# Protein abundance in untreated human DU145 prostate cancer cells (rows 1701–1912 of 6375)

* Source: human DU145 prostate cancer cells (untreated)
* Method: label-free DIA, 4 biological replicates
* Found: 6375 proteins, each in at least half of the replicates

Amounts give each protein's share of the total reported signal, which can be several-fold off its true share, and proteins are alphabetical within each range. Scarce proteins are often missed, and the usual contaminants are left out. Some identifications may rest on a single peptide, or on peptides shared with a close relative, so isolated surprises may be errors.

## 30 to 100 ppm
Symbol	Protein name
AARSD1	Alanyl-tRNA editing protein Aarsd1
ACACA	Acetyl-CoA carboxylase 1
ACBD3	Golgi resident protein GCP60
ACSL3	Fatty acid CoA ligase Acsl3
ADPRS	ADP-ribosylhydrolase ARH3
AHCYL1	S-adenosylhomocysteine hydrolase-like protein 1
AK3	GTP:AMP phosphotransferase AK3, mitochondrial
ALCAM	CD166 antigen
AP3M1	AP-3 complex subunit mu-1
ARHGAP45	Rho GTPase-activating protein 45
ATP6V1F	V-type proton ATPase subunit F
ATXN2	Ataxin-2
B2M	Beta-2-microglobulin
BCAM	Basal cell adhesion molecule
BCL2L13	Bcl-2-like protein 13
BOP1	Ribosome biogenesis protein BOP1
C11orf98	Uncharacterized protein C11orf98
CAPZA2	F-actin-capping protein subunit alpha-2
CARNMT1	Carnosine N-methyltransferase
CBS	Cystathionine beta-synthase
CCT6B	T-complex protein 1 subunit zeta-2
CD2BP2	CD2 antigen cytoplasmic tail-binding protein 2
CD59	CD59 glycoprotein
CD9	CD9 antigen
CDC42BPB	Serine/threonine-protein kinase MRCK beta
CDK12	Cyclin-dependent kinase 12
CEMIP2	Cell surface hyaluronidase CEMIP2
CHP1	Calcineurin B homologous protein 1
CKAP4	Cytoskeleton-associated protein 4
CKS1B	Cyclin-dependent kinases regulatory subunit 1
CKS2	Cyclin-dependent kinases regulatory subunit 2
CLUH	Clustered mitochondria protein homolog
COA6	Cytochrome c oxidase assembly factor 6 homolog
COASY	Bifunctional coenzyme A synthase
COPS4	COP9 signalosome complex subunit 4
CPSF2	Cleavage and polyadenylation specificity factor subunit 2
CSK	Tyrosine-protein kinase CSK
CSNK1D	Casein kinase I isoform delta
CSTF1	Cleavage stimulation factor subunit 1
CSTF2	Cleavage stimulation factor subunit 2
CYP51A1	Lanosterol 14-alpha demethylase
DDX42	ATP-dependent RNA helicase DDX42
DDX51	ATP-dependent RNA helicase DDX51
DERA	Deoxyribose-phosphate aldolase
DHX36	ATP-dependent DNA/RNA helicase DHX36
DICER1	Endoribonuclease Dicer
DIDO1	Death-inducer obliterator 1
DKC1	H/ACA ribonucleoprotein complex subunit DKC1
DMAC2L	ATP synthase subunit s, mitochondrial
DNAJB4	DnaJ homolog subfamily B member 4
DNAJC2	DnaJ homolog subfamily C member 2
DNPH1	5-hydroxymethyl-dUMP N-hydrolase
DR1	Protein Dr1
DUS3L	tRNA-dihydrouridine(47) synthase [NAD(P)(+)]-like
ECI2	Enoyl-CoA delta isomerase 2
EIF1AD	Probable RNA-binding protein EIF1AD
EIF3M	Eukaryotic translation initiation factor 3 subunit M
ENOPH1	Enolase-phosphatase E1
EPB41L2	Band 4.1-like protein 2
EPCAM	Epithelial cell adhesion molecule
EPS15	Epidermal growth factor receptor substrate 15
EPS15L1	Epidermal growth factor receptor substrate 15-like 1
ETHE1	Persulfide dioxygenase ETHE1, mitochondrial
EXOSC4	Exosome complex component RRP41
EXOSC6	Exosome complex component MTR3
FARSA	Phenylalanine--tRNA ligase alpha subunit
FDFT1	Squalene synthase
FERMT2	Fermitin family homolog 2
FIP1L1	Pre-mRNA 3'-end-processing factor FIP1
GALNT2	Polypeptide N-acetylgalactosaminyltransferase 2
GGPS1	Geranylgeranyl pyrophosphate synthase
GLRX5	Glutaredoxin-related protein 5, mitochondrial
GMPPB	Mannose-1-phosphate guanylyltransferase catalytic subunit beta
GNAI3	Guanine nucleotide-binding protein G(i) subunit alpha-3
GNL1	Guanine nucleotide-binding protein-like 1
GNPDA1	Glucosamine-6-phosphate deaminase 1
GPS1	COP9 signalosome complex subunit 1
GRHPR	Glyoxylate reductase/hydroxypyruvate reductase
GSTM3	Glutathione S-transferase Mu 3
HDGFL2	Hepatoma-derived growth factor-related protein 2
HECTD1	E3 ubiquitin-protein ligase HECTD1
HEXIM1	Protein HEXIM1
HGH1	Protein HGH1 homolog
HK2	Hexokinase-2
HSDL2	Hydroxysteroid dehydrogenase-like protein 2
HSPA14	Heat shock 70 kDa protein 14
HSPA4L	Heat shock 70 kDa protein 4L
IAH1	Isoamyl acetate-hydrolyzing esterase 1 homolog
IDH3B	Isocitrate dehydrogenase [NAD] subunit beta, mitochondrial
IKBIP	Inhibitor of nuclear factor kappa-B kinase-interacting protein
ITGB4	Integrin beta-4
LANCL1	Glutathione S-transferase LANCL1
LARP1	La-related protein 1
LIMS1	LIM and senescent cell antigen-like-containing domain protein 1
LLPH	Protein LLP homolog
LNPEP	Leucyl-cystinyl aminopeptidase
LONP1	Lon protease homolog, mitochondrial
LSG1	Large subunit GTPase 1 homolog
LSM14A	Protein LSM14 homolog A
LSR	Lipolysis-stimulated lipoprotein receptor
MAD2L1	Mitotic spindle assembly checkpoint protein MAD2A
MEMO1	Protein MEMO1
MOCS2	Molybdopterin synthase sulfur carrier subunit
MRPL21	Large ribosomal subunit protein bL21m
MRPL4	Large ribosomal subunit protein uL4m
MRPS27	Small ribosomal subunit protein mS27
MRPS28	Small ribosomal subunit protein bS1m
MSH2	DNA mismatch repair protein Msh2
MSH6	DNA mismatch repair protein Msh6
MTDH	Protein LYRIC
MUC1	Mucin-1
MYBBP1A	Myb-binding protein 1A
NAA10	N-alpha-acetyltransferase 10
NCK1	SH2/SH3 adapter protein NCK1
NDRG3	Protein NDRG3
NDUFA13	NADH dehydrogenase [ubiquinone] 1 alpha subcomplex subunit 13
NDUFAF2	NADH dehydrogenase [ubiquinone] 1 alpha subcomplex assembly factor 2
NEDD8	Ubiquitin-like protein NEDD8
NFKB2	Nuclear factor NF-kappa-B p100 subunit
NFU1	NFU1 iron-sulfur cluster scaffold homolog, mitochondrial
NOC2L	Nucleolar complex protein 2 homolog
NOC4L	Nucleolar complex protein 4 homolog
NT5C2	Cytosolic purine 5'-nucleotidase
NUBP1	Cytosolic Fe-S cluster assembly factor NUBP1
NUMB	Protein numb homolog
NUP133	Nuclear pore complex protein Nup133
NUP85	Nuclear pore complex protein Nup85
NUP88	Nuclear pore complex protein Nup88
OSBP	Oxysterol-binding protein 1
PBDC1	Protein PBDC1
PCYOX1	Prenylcysteine oxidase 1
PDCL3	Phosducin-like protein 3
PEF1	Peflin
PFKFB2	6-phosphofructo-2-kinase/fructose-2,6-bisphosphatase 2
PGP	Glycerol-3-phosphate phosphatase
PHLDA2	Pleckstrin homology-like domain family A member 2
PNPO	Pyridoxine-5'-phosphate oxidase
POFUT1	GDP-fucose protein O-fucosyltransferase 1
POGLUT3	Protein O-glucosyltransferase 3
POLD1	DNA polymerase delta catalytic subunit
POLD2	DNA polymerase delta subunit 2
POLR2C	DNA-directed RNA polymerase II subunit RPB3
PPIE	Peptidyl-prolyl cis-trans isomerase E
PPIG	Peptidyl-prolyl cis-trans isomerase G
PPIH	Peptidyl-prolyl cis-trans isomerase H
PPP1R7	Protein phosphatase 1 regulatory subunit 7
PPP6R3	Serine/threonine-protein phosphatase 6 regulatory subunit 3
PPWD1	Peptidylprolyl isomerase domain and WD repeat-containing protein 1
PRC1	Protein regulator of cytokinesis 1
PRPF4	U4/U6 small nuclear ribonucleoprotein Prp4
PRPS2	Ribose-phosphate pyrophosphokinase 2
PTPN12	Tyrosine-protein phosphatase non-receptor type 12
PTPN23	Tyrosine-protein phosphatase non-receptor type 23
PTPRF	Receptor-type tyrosine-protein phosphatase F
PUS7	Pseudouridylate synthase 7 homolog
PVR	Poliovirus receptor
Q6ZSR9	Uncharacterized protein FLJ45252
QKI	KH domain-containing RNA-binding protein QKI
RAB11FIP1	Rab11 family-interacting protein 1
RAD51C	DNA repair protein RAD51 homolog 3
RAI14	Ankycorbin
RBM17	Splicing factor 45
REEP5	Receptor expression-enhancing protein 5
RFT1	Man(5)GlcNAc(2)-PP-dolichol translocation protein RFT1
RHEB	GTP-binding protein Rheb
RING1	E3 ubiquitin-protein ligase RING1
RNF181	E3 ubiquitin-protein ligase RNF181
RO60	RNA-binding protein RO60
RPLP1	Large ribosomal subunit protein P1
RRP15	RRP15-like protein
RSRC2	Arginine/serine-rich coiled-coil protein 2
SART1	U4/U6.U5 tri-snRNP-associated protein 1
SCO2	Protein SCO2 homolog, mitochondrial
SCRIB	Protein scribble homolog
SDC4	Syndecan-4
SEC22B	Vesicle-trafficking protein SEC22b
SHC1	SHC-transforming protein 1
SHTN1	Shootin-1
SKIC8	Superkiller complex protein 8
SMARCA5	SWI/SNF-related matrix-associated actin-dependent regulator of chromatin subfamily A member 5
SMG9	Nonsense-mediated mRNA decay factor SMG9
SNRNP40	U5 small nuclear ribonucleoprotein 40 kDa protein
SPRYD4	SPRY domain-containing protein 4
STAMBP	STAM-binding protein
SUPT5H	Transcription elongation factor SPT5
SUPT6H	Transcription elongation factor SPT6
SUSD2	Sushi domain-containing protein 2
SYAP1	Synapse-associated protein 1
TARDBP	TAR DNA-binding protein 43
TIMELESS	Protein timeless homolog
TMEM205	Transmembrane protein 205
TMEM263	Transmembrane protein 263
TPBG	Trophoblast glycoprotein
TRAM1	Translocating chain-associated membrane protein 1
TRAPPC4	Trafficking protein particle complex subunit 4
UBE2G1	Ubiquitin-conjugating enzyme E2 G1
UBQLN2	Ubiquilin-2
UCHL3	Ubiquitin carboxyl-terminal hydrolase isozyme L3
VAMP3	Vesicle-associated membrane protein 3
VASP	Vasodilator-stimulated phosphoprotein
VPS4A	Vacuolar protein sorting-associated protein 4A
WDR75	WD repeat-containing protein 75
WFS1	Wolframin
WIPF2	WAS/WASL-interacting protein family member 2
XPO4	Exportin-4
XPO7	Exportin-7
YIPF4	Protein YIPF4
YKT6	Synaptobrevin homolog YKT6
YTHDF3	YTH domain-containing family protein 3
ZC3HAV1	Zinc finger CCCH-type antiviral protein 1
ZNRD2	Protein ZNRD2
ZPR1	Zinc finger protein ZPR1